## Tomm22 (Mitochondrial import receptor subunit TOM22 homolog) in Mus musculus (entries 1 to 177 of 354)

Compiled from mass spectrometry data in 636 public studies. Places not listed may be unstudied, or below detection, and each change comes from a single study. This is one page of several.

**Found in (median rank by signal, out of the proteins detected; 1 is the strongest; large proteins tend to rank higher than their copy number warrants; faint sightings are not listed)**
intestinal crypt (Paneth cell-enriched)	#43 of 1000 (1 study)
liver-recruited macrophages	#230 of 4600 (1 study)
intestinal villus	#170 of 1000 (1 study)
intestinal smooth muscle	#170 of 960 (1 study)
frontal cortex	#460 of 5400 (2 studies, 350 to 570)
primary neurons	#750 of 9200 (1 study)
intestine	#770 of 7800 (2 studies, 630 to 920)
calvarial osteoblasts	#610 of 4800 (1 study)
fetal liver HSPCs	#550 of 3800 (1 study)
intestinal epithelial cells	#780 of 7300 (1 study)
hematopoietic progenitor cells	#780 of 6600 (1 study)
Hepa 1-6 cells	#750 of 6100 (2 studies, 360 to 1100)
Pfa1 embryonic fibroblasts	#440 of 1900 (1 study)
Pfa1 cells	#660 of 4100 (1 study)
dentate gyrus	#720 of 4700 (1 study)
heart infarct border zone	#580 of 2900 (1 study)
trachea	#390 of 1300 (1 study)
gonadal adipose tissue	#880 of 6400 (1 study)
CT26 cells	#500 of 2100 (1 study)
astrocytes	#910 of 6800 (2 studies, 420 to 1400)
NCU10K cells	#680 of 3600 (1 study)
primary myoblasts	#810 of 5000 (2 studies, 550 to 1100)
peritoneal macrophages	#950 of 6800 (1 study)
Hoxb8-derived macrophages	#850 of 5100 (2 studies, 690 to 1000)
stomach	#1100 of 7700 (3 studies, 800 to 1200)
muscle satellite cells	#630 of 2700 (1 study)
embryo	#940 of 5700 (1 study)
skin	#890 of 5100 (2 studies, 750 to 1000)
granulosa cells	#710 of 3200 (1 study)
oocytes and preimplantation embryos	#640 of 2600 (1 study)
intestinal organoids	#860 of 4600 (3 studies, 660 to 900)
large intestine	#1100 of 7300 (1 study)
cardiomyocytes	#940 of 5500 (3 studies, 660 to 1400)
heart	#750 of 3400 (34 studies, middle half 450 to 1200)
paw skin	#1100 of 6900 (2 studies, 830 to 1300)
cecal submucosal edema	#590 of 2100 (1 study)
Neuro-2a cells	#980 of 5200 (4 studies, 650 to 4200)
mixed forebrain culture	#790 of 3300 (1 study)
skeletal muscle fibers	#600 of 1800 (1 study)
brain endothelial cells	#980 of 4900 (4 studies, 620 to 1400)
MutuDC cells	#1100 of 6400 (1 study)
osteoclasts	#830 of 3400 (1 study)
small cell lung cancer cells	#1100 of 5700 (1 study)
olfactory bulb	#880 of 3600 (3 studies, 290 to 1100)
LSK hematopoietic stem and progenitor cells	#590 of 1500 (1 study)
brown adipose tissue	#1000 of 4500 (10 studies, middle half 870 to 1300)
right ventricle	#1100 of 4800 (4 studies, 580 to 1600)
embryonic stem cells	#1100 of 4900 (23 studies, middle half 540 to 2000)
gastruloids	#1200 of 5000 (1 study)
left ventricle	#1100 of 4700 (6 studies, 600 to 1900)
LM3 cells	#1300 of 5800 (1 study)
spinal cord stem cell cultures	#1500 of 7700 (1 study)
cortical cultures	#860 of 2700 (2 studies, 600 to 1100)
striatum	#1300 of 5700 (7 studies, 280 to 5000)
TtT/GF cells	#750 of 2000 (1 study)
hematopoietic stem cells	#1200 of 5100 (2 studies, 410 to 2000)
blood progenitor cells	#1600 of 8300 (1 study)
small intestine epithelium	#1100 of 4200 (2 studies, 1100 to 1200)
back skin	#1000 of 3600 (1 study)
γδT17 cells	#1300 of 6100 (1 study)
round spermatids	#1400 of 6100 (2 studies, 870 to 1800)
bEnd.3 cells	#1300 of 5300 (2 studies, 930 to 1600)
hypothalamus	#1200 of 5100 (6 studies, 780 to 2500)
activated T cells	#840 of 2300 (1 study)
KPK cells	#1100 of 3700 (1 study)
blastocyst	#1200 of 4200 (5 studies, 800 to 1600)
pancreatic cancer cells	#1500 of 7100 (1 study)
Y1 cells	#1100 of 3400 (1 study)
C2C12 myotubes	#1100 of 3700 (4 studies, 520 to 2100)
retinal progenitor cells	#1300 of 4700 (1 study)
middle cerebral artery	#600 of 1100 (1 study)
sciatic nerve	#1500 of 6400 (5 studies, 1200 to 2100)
sperm	#1200 of 4200 (3 studies, 910 to 2800)
spleen	#1600 of 7000 (10 studies, middle half 980 to 2100)
reprogrammed hepatocytes	#1200 of 3800 (1 study)
head	#1400 of 5800 (1 study)
pancreatic beta cells	#980 of 2700 (2 studies, 440 to 1500)
hippocampal neurons	#1600 of 7300 (2 studies, 910 to 2300)
NIH-3T3 cells	#1400 of 5300 (6 studies, 850 to 2900)
preCFU-E bone marrow progenitors	#1300 of 4400 (1 study)
soleus muscle	#1300 of 4500 (4 studies, 880 to 1700)
mast cells	#1600 of 6600 (1 study)
colon	#1900 of 8800 (3 studies, 1400 to 3100)
fibroblasts	#1600 of 6400 (2 studies, 730 to 2500)
dorsal root ganglion	#1800 of 7900 (3 studies, 800 to 1800)
spermatocytes	#1700 of 7000 (1 study)
KP-1 cells	#1200 of 3600 (1 study)
alveolar macrophages	#1300 of 4000 (1 study)
BMA3.1A7 cells	#1500 of 5500 (1 study)
pericytes	#1400 of 5000 (1 study)
cerebellum	#1400 of 4800 (8 studies, middle half 1100 to 2000)
cardiac outflow tract	#1600 of 6200 (1 study)
hepatoma cells	#1900 of 8600 (1 study)
pre-B cells	#1100 of 3000 (2 studies, 1000 to 1200)
hippocampus	#1400 of 4400 (34 studies, middle half 1100 to 1800)
cortical neurons	#1500 of 5200 (8 studies, middle half 660 to 2400)
gonadal white adipocytes	#1800 of 7600 (1 study)
splenic red pulp macrophages	#1700 of 6400 (1 study)
immortalized macrophages	#1500 of 4900 (1 study)
activated B cells	#1800 of 7800 (2 studies, 1200 to 2400)
prostate	#1200 of 3100 (2 studies, 980 to 1300)
medial forebrain bundle	#810 of 1500 (1 study)
subcutaneous white adipose tissue	#1600 of 6100 (3 studies, 940 to 3800)
Purkinje cells	#1100 of 2600 (1 study)
oocytes	#1300 of 3600 (4 studies, 970 to 2500)
RIL-175 cells	#920 of 1900 (1 study)
embryonic fibroblasts	#1500 of 5000 (25 studies, middle half 1000 to 2000)
caudate putamen	#810 of 1500 (1 study)
cortical cultures (Mus musculus with Human alphaherpesvirus 1)	#1400 of 4100 (1 study)
pancreatic islets	#1600 of 5900 (5 studies, 1200 to 5200)
bone marrow	#1700 of 6200 (3 studies, 1300 to 3000)
CD8+ T cells	#1700 of 6600 (11 studies, middle half 1200 to 2700)
pancreas	#1800 of 7400 (2 studies, 1500 to 2200)
embryonic cerebral cortex	#1700 of 6200 (2 studies, 1400 to 1900)
3T3-L1 adipocytes	#1200 of 3000 (1 study)
bone marrow-derived dendritic cells	#1200 of 2900 (2 studies, 590 to 1700)
cortical GFP-negative cells	#1400 of 3900 (2 studies, 1300 to 1400)
bone marrow-derived macrophages	#1300 of 3500 (11 studies, middle half 1200 to 2200)
thymus	#2000 of 7800 (3 studies, 1400 to 4800)
ventral mesencephalon	#850 of 1500 (1 study)
splenic CD4+ T cells	#920 of 1700 (1 study)
macrophages	#1700 of 5500 (2 studies, 1600 to 1800)
visceral adipose tissue	#1800 of 6300 (2 studies, 1000 to 2600)
bone marrow pro/pre-B cells	#1500 of 4200 (1 study)
right atrium	#1700 of 5500 (2 studies, 880 to 2500)
cortical astrocytes	#790 of 1200 (1 study)
nucleus accumbens	#950 of 1700 (2 studies, 810 to 1100)
left atrium	#1700 of 5300 (2 studies, 1000 to 2300)
hepatocytes	#1900 of 6600 (3 studies, 1500 to 4800)
hippocampal CA pyramidal cell layer	#1400 of 3800 (1 study)
somites	#2000 of 7500 (1 study)
MIN6 cells	#2100 of 8300 (1 study)
corpus callosum	#1700 of 5100 (2 studies, 1100 to 2300)
brain	#1700 of 5100 (33 studies, middle half 1000 to 2600)
AML12 cells	#1500 of 4100 (3 studies, 580 to 2500)
spermatogonia	#1800 of 5900 (2 studies, 1400 to 2200)
preMegE bone marrow progenitors	#1500 of 4200 (1 study)
Ba/F3 cells	#1700 of 4900 (3 studies, 1000 to 2200)
Hoxb8 progenitor cells	#1600 of 4800 (1 study)
neural stem cells	#1400 of 3600 (4 studies, 520 to 2100)
suprachiasmatic nucleus	#930 of 1500 (1 study)
anterior presomitic mesoderm	#2100 of 7500 (1 study)
cortex	#1600 of 4200 (3 studies, 720 to 1600)
RAW264.7 cells	#1700 of 5100 (4 studies, 730 to 2700)
retina	#1500 of 3800 (12 studies, middle half 1200 to 1600)
BV-2 cells	#1900 of 6100 (4 studies, 250 to 3300)
bone marrow-derived macrophages (Mus musculus with Mycobacterium avium)	#1200 of 2100 (1 study)
GT1-7 cells	#1500 of 3700 (1 study)
liver	#1800 of 5200 (65 studies, middle half 1300 to 2600)
spinal cord macrophages	#2300 of 8400 (1 study)
skeletal muscle	#1600 of 3700 (10 studies, middle half 1000 to 2000)
kidney cortex	#1000 of 1700 (1 study)
cecum	#1700 of 4200 (1 study)
gastrocnemius muscle	#1700 of 4100 (3 studies, 1700 to 1800)
monocytic MDSCs	#1100 of 1900 (1 study)
motor cortex	#1200 of 2100 (1 study)
kidney	#1900 of 5100 (21 studies, middle half 1300 to 2500)
colon epithelial cells	#1800 of 4700 (5 studies, 840 to 4500)
circle of Willis	#1700 of 4000 (1 study)
jejunum	#2200 of 6700 (2 studies, 1700 to 2700)
dentate gyrus granule cell layer	#1700 of 3700 (1 study)
IMG microglial cells	#2400 of 7700 (2 studies, 1600 to 3200)
posterior presomitic mesoderm	#2300 of 7400 (1 study)
primary hepatocytes	#1900 of 4900 (2 studies, 1200 to 2600)
cultured hippocampal neurons	#1800 of 4400 (1 study)
thalamus	#2000 of 5200 (2 studies, 900 to 3000)
lung	#2200 of 6500 (12 studies, middle half 2000 to 2700)
cortical thymic epithelial cells	#1500 of 2900 (1 study)
subcutaneous adipose tissue	#2200 of 6200 (2 studies, 1900 to 2500)
tibialis anterior muscle	#1400 of 2500 (2 studies, 1100 to 1700)
CLU177 cells	#1800 of 4100 (1 study)
forepaw	#1700 of 3500 (1 study)
medial prefrontal cortex	#1400 of 2400 (1 study)
activated splenocytes	#2000 of 5000 (1 study)
ovary	#2400 of 6900 (2 studies, 1400 to 3400)
testis	#2200 of 5900 (7 studies, 900 to 3600)
Hoxb8-derived neutrophils	#1800 of 3900 (1 study)